== CELE_F21C10.9 (N-acetyltransferase domain-containing protein), Caenorhabditis elegans [Q19661] ==

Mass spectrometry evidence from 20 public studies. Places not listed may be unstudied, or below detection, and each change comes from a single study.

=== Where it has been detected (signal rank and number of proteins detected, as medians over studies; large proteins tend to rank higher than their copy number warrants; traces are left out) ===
• whole animal  no. 860 of 5000 (3 studies, 590 to 1700)
• whole body  no. 1000 of 5100 (3 studies, 940 to 2200)
• young adult  no. 820 of 3000 (4 studies, 400 to 1900)
• whole organism  no. 1600 of 4500 (5 studies, 340 to 2700)

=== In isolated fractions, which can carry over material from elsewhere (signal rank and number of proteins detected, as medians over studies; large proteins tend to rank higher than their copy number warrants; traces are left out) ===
• whole-animal lysate, insoluble fraction  no. 720 of 2700 (1 study)

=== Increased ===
• metformin (100 mM) vs untreated, in wild-type worms — whole wild-type Caenorhabditis elegans worms grown on E. coli — 1.7-fold (n=3)

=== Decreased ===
• adult day 10 vs adult day 1 — single whole adult Caenorhabditis elegans worms — quantified only in Day 1 (n=10)
• day 6 vs day 0, wild type — insoluble protein aggregates from Caenorhabditis elegans — 3.5-fold (n=3)
• added Sip1 vs no added chaperone — soluble fraction of lysate from non-synchronized hsp-17 deletion Caenorhabditis elegans heated at 37 °C — 1.7-fold (n=4)
• adult day 12 vs adult day 2, both control RNAi — whole adult Caenorhabditis elegans worms fed E. coli HT115 — 2.3-fold (n=5)
• Pseudomonas aeruginosa PA14 infection vs E. coli OP50 in npr-8 mutant worms — whole adult Caenorhabditis elegans npr-8 mutant worms — 4.2-fold (n=5)
• 200 µg/mL silica nanoparticles vs water mock control — whole 4-day-old adult Caenorhabditis elegans EG1285 unc-47p::GFP GABAergic reporter worms — 2.8-fold (n=6)
• cisplatin (300 ug/ml, 6 h) vs untreated, in sek-1 mutants — 1-day-old adult Caenorhabditis elegans sek-1 mutant worms — 1.4-fold (n=4)

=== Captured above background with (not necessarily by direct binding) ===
• Sip1 pull-down vs pre-immune serum control, at 20 °C — antiserum co-immunoprecipitations from lysate of mixed-stage Caenorhabditis elegans worms — quantified only in Sip1 20 °C (n=3)
• Hsp16.2 pull-down vs pre-immune serum control, at 20 °C — antiserum co-immunoprecipitations from lysate of mixed-stage Caenorhabditis elegans worms — quantified only in Hsp16.2 20 °C (n=3)
• TurboID::NPP-14 pull-down vs TurboID::PIE-1 3'UTR control — TurboID proximity-labelling pull-downs from adult Caenorhabditis elegans — 2.3-fold (n=3)